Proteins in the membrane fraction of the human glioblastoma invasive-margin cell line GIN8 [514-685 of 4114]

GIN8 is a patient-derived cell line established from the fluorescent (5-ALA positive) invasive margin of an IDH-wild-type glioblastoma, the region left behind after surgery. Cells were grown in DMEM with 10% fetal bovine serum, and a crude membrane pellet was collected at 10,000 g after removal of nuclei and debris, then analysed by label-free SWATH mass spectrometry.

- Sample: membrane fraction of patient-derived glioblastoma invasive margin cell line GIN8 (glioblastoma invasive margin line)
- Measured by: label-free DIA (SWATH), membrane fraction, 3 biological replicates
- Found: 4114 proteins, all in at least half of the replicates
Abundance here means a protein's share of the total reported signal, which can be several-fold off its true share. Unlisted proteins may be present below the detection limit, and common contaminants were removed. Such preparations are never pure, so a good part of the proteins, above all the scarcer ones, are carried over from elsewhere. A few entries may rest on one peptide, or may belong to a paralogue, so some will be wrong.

- CYRIB (CYFIP-related Rac1 interactor B) [Q9NUQ9]  0.037%, known location: membrane and mitochondrion
- EPHA2 (Ephrin type-A receptor 2) [P29317]  0.037%, known location: cell membrane and cell projection
- ACSL4 (Long-chain-fatty-acid--CoA ligase 4) [O60488]  0.036%, known location: mitochondrion and peroxisome
- IDH2 (Isocitrate dehydrogenase [NADP], mitochondrial) [P48735]  0.036%, known location: mitochondrion
- DNM1 (Dynamin-1) [Q05193]  0.036%, known location: cell membrane and membrane
- GNA13 (Guanine nucleotide-binding protein subunit alpha-13) [Q14344]  0.036%, known location: cell membrane and melanosome
- PARK7 (Parkinson disease protein 7) [Q99497]  0.036%, known location: cell membrane and cytoplasm
- DPAGT1 (UDP-N-acetylglucosamine--dolichyl-phosphate N-acetylglucosaminephosphotransferase) [Q9H3H5]  0.036%, known location: endoplasmic reticulum
- MRC2 (C-type mannose receptor 2) [Q9UBG0]  0.036%, known location: membrane
- CCT2 (T-complex protein 1 subunit beta) [P78371]  0.036%, known location: cytoplasm
- DHX29 (ATP-dependent RNA helicase DHX29) [Q7Z478]  0.036%, known location: cytoplasm
- FLOT1 (Flotillin-1) [O75955]  0.036%, known location: cell membrane and endosome
- KRT18 (Keratin, type I cytoskeletal 18) [P05783]  0.036%, known location: nucleus and cytoplasm
- ADGRE5 (Adhesion G protein-coupled receptor E5) [P48960]  0.036%, known location: cell membrane and secreted
- TMEM43 (Transmembrane protein 43) [Q9BTV4]  0.036%, known location: endoplasmic reticulum and nucleus
- PPP1CA (Serine/threonine-protein phosphatase PP1-alpha catalytic subunit) [P62136]  0.036%, known location: cytoplasm and nucleus
- EEF1B2 (Elongation factor 1-beta) [P24534]  0.036%
- LSS (Lanosterol synthase) [P48449]  0.036%, known location: endoplasmic reticulum
- P4HA2 (Prolyl 4-hydroxylase subunit alpha-2) [O15460]  0.036%, known location: endoplasmic reticulum
- TMEM33 (Transmembrane protein 33) [P57088]  0.036%, known location: endoplasmic reticulum and melanosome
- CCT7 (T-complex protein 1 subunit eta) [Q99832]  0.035%, known location: cytoplasm
- TACO1 (Translational activator of cytochrome c oxidase 1) [Q9BSH4]  0.035%, known location: mitochondrion
- COL1A2 (Collagen alpha-2(I) chain) [P08123]  0.035%, known location: secreted and extracellular space
- UPF1 (Regulator of nonsense transcripts 1) [Q92900]  0.035%, known location: cytoplasm and p-body
- CAVIN3 (Caveolae-associated protein 3) [Q969G5]  0.035%, known location: cytoplasm and membrane
- PHGDH (D-3-phosphoglycerate dehydrogenase) [O43175]  0.035%
- KCNN4 (Intermediate conductance calcium-activated potassium channel protein 4) [O15554]  0.035%, known location: cell membrane and cell projection
- SNX3 (Sorting nexin-3) [O60493]  0.034%, known location: early endosome and cytoplasmic vesicle
- CDK1 (Cyclin-dependent kinase 1) [P06493]  0.034%, known location: nucleus and cytoplasm
- PEBP1 (Phosphatidylethanolamine-binding protein 1) [P30086]  0.034%, known location: cytoplasm
- TPP2 (Tripeptidyl-peptidase 2) [P29144]  0.034%, known location: cytoplasm and nucleus
- L1CAM (Neural cell adhesion molecule L1) [P32004]  0.034%, known location: cell membrane and cell projection
- ASPH (Aspartyl/asparaginyl beta-hydroxylase) [Q12797]  0.034%, known location: endoplasmic reticulum and sarcoplasmic reticulum membrane
- SLC39A14 (Metal cation symporter ZIP14) [Q15043]  0.034%, known location: cell membrane and apical cell membrane
- PGRMC2 (Membrane-associated progesterone receptor component 2) [O15173]  0.034%, known location: membrane and nucleus
- ANXA4 (Annexin A4) [P09525]  0.034%, known location: zymogen granule membrane
- MT-ATP6 (ATP synthase F(0) complex subunit a) [P00846]  0.034%, known location: mitochondrion
- TMX1 (Thioredoxin-related transmembrane protein 1) [Q9H3N1]  0.034%, known location: endoplasmic reticulum and mitochondrion
- FUS (RNA-binding protein FUS) [P35637]  0.034%, known location: nucleus
- STAU1 (Double-stranded RNA-binding protein Staufen homolog 1) [O95793]  0.034%, known location: cytoplasm and rough endoplasmic reticulum
- PDHA1 (Pyruvate dehydrogenase E1 component subunit alpha, somatic form, mitochondrial) [P08559]  0.034%, known location: mitochondrion
- GPD2 (Glycerol-3-phosphate dehydrogenase, mitochondrial) [P43304]  0.034%, known location: mitochondrion
- ZMPSTE24 (CAAX prenyl protease 1 homolog) [O75844]  0.034%, known location: endoplasmic reticulum and nucleus
- COL5A1 (Collagen alpha-1(V) chain) [P20908]  0.034%, known location: secreted and extracellular space
- ARPC3 (Actin-related protein 2/3 complex subunit 3) [O15145]  0.034%, known location: cytoplasm and cytoskeleton
- S100A6 (Protein S100-A6) [P06703]  0.034%, known location: nucleus and cytoplasm
- OSTC (Oligosaccharyltransferase complex subunit OSTC) [Q9NRP0]  0.034%, known location: endoplasmic reticulum and membrane
- CD70 (CD70 antigen) [P32970]  0.033%, known location: cell membrane
- EIF4E (Eukaryotic translation initiation factor 4E) [P06730]  0.033%, known location: cytoplasm and p-body
- AP2M1 (AP-2 complex subunit mu) [Q96CW1]  0.033%, known location: cell membrane and membrane
- RPL37A (Large ribosomal subunit protein eL43) [P61513]  0.033%, known location: cytoplasm
- CAPZA1 (F-actin-capping protein subunit alpha-1) [P52907]  0.033%, known location: cytoplasm and cytoskeleton
- UBE2I (SUMO-conjugating enzyme UBC9) [P63279]  0.033%, known location: nucleus and cytoplasm
- ANXA11 (Annexin A11) [P50995]  0.033%, known location: cytoplasm and melanosome
- CD9 (CD9 antigen) [P21926]  0.033%, known location: cell membrane and membrane
- EIF2S3 (Eukaryotic translation initiation factor 2 subunit 3) [P41091]  0.033%, known location: cytoplasm and cytosol
- MAP4 (Microtubule-associated protein 4) [P27816]  0.033%, known location: cytoplasm and cytoskeleton
- COL12A1 (Collagen alpha-1(XII) chain) [Q99715]  0.033%, known location: secreted and extracellular space
- STOM (Stomatin) [P27105]  0.033%, known location: cell membrane and cytoplasm
- CTNND1 (Catenin delta-1) [O60716]  0.033%, known location: cell junction and adherens junction
- EIF6 (Eukaryotic translation initiation factor 6) [P56537]  0.033%, known location: cytoplasm and nucleus
- BTN2A1 (Butyrophilin subfamily 2 member A1) [Q7KYR7]  0.033%, known location: membrane
- SNX12 (Sorting nexin-12) [Q9UMY4]  0.033%, known location: membrane
- SH3BGRL3 (SH3 domain-binding glutamic acid-rich-like protein 3) [Q9H299]  0.033%, known location: cytoplasm and cytosol
- NCAPG (Condensin complex subunit 3) [Q9BPX3]  0.033%, known location: nucleus and cytoplasm
- MTCH1 (Mitochondrial carrier homolog 1) [Q9NZJ7]  0.033%, known location: mitochondrion
- MTDH (Protein LYRIC) [Q86UE4]  0.032%, known location: endoplasmic reticulum and nucleus
- LAMB1 (Laminin subunit beta-1) [P07942]  0.032%, known location: secreted and extracellular space
- ABCE1 (ATP-binding cassette sub-family E member 1) [P61221]  0.032%, known location: cytoplasm and mitochondrion
- DNAJC13 (DnaJ homolog subfamily C member 13) [O75165]  0.032%, known location: early endosome and early endosome membrane
- SRP9 (Signal recognition particle 9 kDa protein) [P49458]  0.032%, known location: cytoplasm
- NCAM1 (Neural cell adhesion molecule 1) [P13591]  0.032%, known location: cell membrane and secreted
- HNRNPH1 (Heterogeneous nuclear ribonucleoprotein H) [P31943]  0.032%, known location: nucleus and nucleoplasm
- CAPZB (F-actin-capping protein subunit beta) [P47756]  0.032%, known location: cytoplasm and cytoskeleton
- HNRNPAB (Heterogeneous nuclear ribonucleoprotein A/B) [Q99729]  0.032%, known location: nucleus and cytoplasm
- NCSTN (Nicastrin) [Q92542]  0.032%, known location: membrane and cytoplasmic vesicle membrane
- FARSB (Phenylalanine--tRNA ligase beta subunit) [Q9NSD9]  0.032%, known location: cytoplasm
- KHSRP (Far upstream element-binding protein 2) [Q92945]  0.032%, known location: nucleus and cytoplasm
- RAP1B (Ras-related protein Rap-1b) [P61224]  0.032%, known location: cell membrane and cytoplasm
- HADH (Hydroxyacyl-coenzyme A dehydrogenase, mitochondrial) [Q16836]  0.032%, known location: mitochondrion
- MCAM (Cell surface glycoprotein MUC18) [P43121]  0.032%, known location: membrane
- SERPINE2 (Glia-derived nexin) [P07093]  0.032%, known location: secreted and extracellular space
- DHX30 (ATP-dependent RNA helicase DHX30) [Q7L2E3]  0.032%, known location: cytoplasm and mitochondrion
- TMED5 (Transmembrane emp24 domain-containing protein 5) [Q9Y3A6]  0.032%, known location: endoplasmic reticulum and Golgi
- HGS (Hepatocyte growth factor-regulated tyrosine kinase substrate) [O14964]  0.031%, known location: cytoplasm and early endosome membrane
- SLC25A13 (Electrogenic aspartate/glutamate antiporter SLC25A13, mitochondrial) [Q9UJS0]  0.031%, known location: mitochondrion
- HARS1 (Histidine--tRNA ligase, cytoplasmic) [P12081]  0.031%, known location: cytoplasm
- TMEM167A (Protein kish-A) [Q8TBQ9]  0.031%, known location: Golgi
- DDX6 (Probable ATP-dependent RNA helicase DDX6) [P26196]  0.031%, known location: cytoplasm and p-body
- SUCLA2 (Succinate--CoA ligase [ADP-forming] subunit beta, mitochondrial) [Q9P2R7]  0.031%, known location: mitochondrion
- GLUD1 (Glutamate dehydrogenase 1, mitochondrial) [P00367]  0.031%, known location: mitochondrion and endoplasmic reticulum
- PGRMC1 (Membrane-associated progesterone receptor component 1) [O00264]  0.031%, known location: microsome membrane and smooth endoplasmic reticulum membrane
- AK1 (Adenylate kinase isoenzyme 1) [P00568]  0.031%, known location: cytoplasm
- NNT (NAD(P) transhydrogenase, mitochondrial) [Q13423]  0.031%, known location: mitochondrion
- RECQL (ATP-dependent DNA helicase Q1) [P46063]  0.031%, known location: nucleus
- POR (NADPH--cytochrome P450 reductase) [P16435]  0.031%, known location: endoplasmic reticulum
- ATP5MJ (ATP synthase F(0) complex subunit j, mitochondrial) [P56378]  0.031%, known location: mitochondrion
- ILF3 (Interleukin enhancer-binding factor 3) [Q12906]  0.031%, known location: nucleus and nucleolus
- DDX3X (ATP-dependent RNA helicase DDX3X) [O00571]  0.031%, known location: cell membrane and nucleus
- SEC61B (Protein transport protein Sec61 subunit beta) [P60468]  0.031%, known location: endoplasmic reticulum
- SQOR (Sulfide:quinone oxidoreductase, mitochondrial) [Q9Y6N5]  0.031%, known location: mitochondrion
- CNN2 (Calponin-2) [Q99439]  0.031%
- PROCR (Endothelial protein C receptor) [Q9UNN8]  0.031%, known location: membrane
- RAB21 (Ras-related protein Rab-21) [Q9UL25]  0.031%, known location: endoplasmic reticulum and Golgi
- RCN1 (Reticulocalbin-1) [Q15293]  0.03%, known location: endoplasmic reticulum
- KDSR (3-ketodihydrosphingosine reductase) [Q06136]  0.03%, known location: endoplasmic reticulum
- LETM1 (Mitochondrial proton/calcium exchanger protein) [O95202]  0.03%, known location: mitochondrion
- NIBAN2 (Protein Niban 2) [Q96TA1]  0.03%, known location: cytoplasm and cytosol
- CYC1 (Cytochrome c1, heme protein, mitochondrial) [P08574]  0.03%, known location: mitochondrion
- LAMTOR1 (Ragulator complex protein LAMTOR1) [Q6IAA8]  0.03%, known location: lysosome and late endosome membrane
- RMDN3 (Regulator of microtubule dynamics protein 3) [Q96TC7]  0.03%, known location: mitochondrion and cytoplasm
- DHX9 (ATP-dependent RNA helicase A) [Q08211]  0.03%, known location: nucleus and nucleoplasm
- KIF5B (Kinesin-1 heavy chain) [P33176]  0.03%, known location: cytoplasm and cytoskeleton
- CTSZ (Cathepsin Z) [Q9UBR2]  0.03%, known location: lysosome
- COTL1 (Coactosin-like protein) [Q14019]  0.03%, known location: cytoplasm and cytoskeleton
- CLIC4 (Chloride intracellular channel protein 4) [Q9Y696]  0.03%, known location: cytoplasm and cytoskeleton
- CACYBP (Calcyclin-binding protein) [Q9HB71]  0.03%, known location: nucleus and cytoplasm
- CRTAP (Cartilage-associated protein) [O75718]  0.03%, known location: secreted and extracellular space
- SLIRP (SRA stem-loop-interacting RNA-binding protein, mitochondrial) [Q9GZT3]  0.03%, known location: mitochondrion and nucleus
- PDHB (Pyruvate dehydrogenase E1 component subunit beta, mitochondrial) [P11177]  0.029%, known location: mitochondrion
- EBP (3-beta-hydroxysteroid-Delta(8),Delta(7)-isomerase) [Q15125]  0.029%, known location: endoplasmic reticulum and nucleus
- ACADM (Medium-chain specific acyl-CoA dehydrogenase, mitochondrial) [P11310]  0.029%, known location: mitochondrion
- MXRA8 (Matrix remodeling-associated protein 8) [Q9BRK3]  0.029%, known location: cell membrane and cell junction
- YARS1 (Tyrosine--tRNA ligase, cytoplasmic) [P54577]  0.029%, known location: cytoplasm and nucleus
- DERL1 (Derlin-1) [Q9BUN8]  0.029%, known location: endoplasmic reticulum
- M6PR (Cation-dependent mannose-6-phosphate receptor) [P20645]  0.029%, known location: lysosome
- GLO1 (Lactoylglutathione lyase) [Q04760]  0.029%
- ATP2B1 (Plasma membrane calcium-transporting ATPase 1) [P20020]  0.029%, known location: cell membrane and basolateral cell membrane
- AP2A1 (AP-2 complex subunit alpha-1) [O95782]  0.029%, known location: cell membrane and membrane
- DBN1 (Drebrin) [Q16643]  0.029%, known location: cytoplasm and cell projection
- VAMP3 (Vesicle-associated membrane protein 3) [Q15836]  0.029%, known location: early endosome membrane and recycling endosome membrane
- EIF3B (Eukaryotic translation initiation factor 3 subunit B) [P55884]  0.029%, known location: cytoplasm and stress granule
- CSTB (Cystatin-B) [P04080]  0.029%, known location: cytoplasm and nucleus
- GBA1 (Lysosomal acid glucosylceramidase) [P04062]  0.029%, known location: lysosome
- ATP6V1E1 (V-type proton ATPase subunit E 1) [P36543]  0.029%, known location: apical cell membrane and cytoplasmic vesicle
- SEC11A (Signal peptidase complex catalytic subunit SEC11A) [P67812]  0.029%, known location: endoplasmic reticulum
- NONO (Non-POU domain-containing octamer-binding protein) [Q15233]  0.029%, known location: nucleus and nucleolus
- SRSF2 (Serine/arginine-rich splicing factor 2) [Q01130]  0.029%, known location: nucleus and nucleoplasm
- ITGA6 (Integrin alpha-6) [P23229]  0.029%, known location: cell membrane
- SFXN1 (Sideroflexin-1) [Q9H9B4]  0.028%, known location: mitochondrion
- CSPG4 (Chondroitin sulfate proteoglycan 4) [Q6UVK1]  0.028%, known location: cell membrane and apical cell membrane
- TPD52L2 (Tumor protein D54) [O43399]  0.028%
- EPB41L2 (Band 4.1-like protein 2) [O43491]  0.028%, known location: cytoplasm and cytoskeleton
- GPAT3 (Glycerol-3-phosphate acyltransferase 3) [Q53EU6]  0.028%, known location: endoplasmic reticulum
- NPC2 (NPC intracellular cholesterol transporter 2) [P61916]  0.028%, known location: secreted and endoplasmic reticulum
- SACS (Sacsin) [Q9NZJ4]  0.028%, known location: cytoplasm
- HYOU1 (Hypoxia up-regulated protein 1) [Q9Y4L1]  0.028%, known location: endoplasmic reticulum
- TM9SF2 (Transmembrane 9 superfamily member 2) [Q99805]  0.028%, known location: endosome membrane and Golgi
- CHCHD3 (MICOS complex subunit MIC19) [Q9NX63]  0.028%, known location: mitochondrion and cytoplasm
- MTCH2 (Mitochondrial carrier homolog 2) [Q9Y6C9]  0.028%, known location: mitochondrion
- RAB34 (Ras-related protein Rab-34) [Q9BZG1]  0.028%, known location: cytoplasm and Golgi
- PLPP1 (Phospholipid phosphatase 1) [O14494]  0.028%, known location: cell membrane and apical cell membrane
- CAPG (Macrophage-capping protein) [P40121]  0.028%, known location: nucleus and cytoplasm
- COL7A1 (Collagen alpha-1(VII) chain) [Q02388]  0.028%, known location: secreted and extracellular space
- UBE2L3 (Ubiquitin-conjugating enzyme E2 L3) [P68036]  0.028%, known location: nucleus and cytoplasm
- BZW1 (eIF5-mimic protein 2) [Q7L1Q6]  0.028%
- ATP5F1D (ATP synthase F(1) complex subunit delta, mitochondrial) [P30049]  0.028%, known location: mitochondrion
- EDF1 (Endothelial differentiation-related factor 1) [O60869]  0.028%, known location: cytoplasm and nucleus
- GPX8 (Probable glutathione peroxidase 8) [Q8TED1]  0.028%, known location: membrane
- NIPSNAP3A (Protein NipSnap homolog 3A) [Q9UFN0]  0.028%, known location: cytoplasm and cytosol
- VPS13C (Intermembrane lipid transfer protein VPS13C) [Q709C8]  0.028%, known location: mitochondrion and lipid droplet
- GNA11 (Guanine nucleotide-binding protein subunit alpha-11) [P29992]  0.028%, known location: cell membrane and cytoplasm
- FECH (Ferrochelatase, mitochondrial) [P22830]  0.028%, known location: mitochondrion
- SLC25A11 (Mitochondrial 2-oxoglutarate/malate carrier protein) [Q02978]  0.028%, known location: mitochondrion
- RAB18 (Ras-related protein Rab-18) [Q9NP72]  0.028%, known location: endoplasmic reticulum and Golgi
- ALDH7A1 (Alpha-aminoadipic semialdehyde dehydrogenase) [P49419]  0.028%, known location: cytoplasm and cytosol
- CTSA (Lysosomal protective protein) [P10619]  0.028%, known location: lysosome
- PSMC1 (26S proteasome regulatory subunit 4) [P62191]  0.028%, known location: cytoplasm and nucleus
- C4A (Complement C4-A) [P0C0L4]  0.028%, known location: secreted and synapse
- MPDU1 (Mannose-P-dolichol utilization defect 1 protein) [O75352]  0.027%, known location: membrane
- P3H1 (Prolyl 3-hydroxylase 1) [Q32P28]  0.027%, known location: endoplasmic reticulum and secreted
- SARS1 (Serine--tRNA ligase, cytoplasmic) [P49591]  0.027%, known location: cytoplasm and nucleus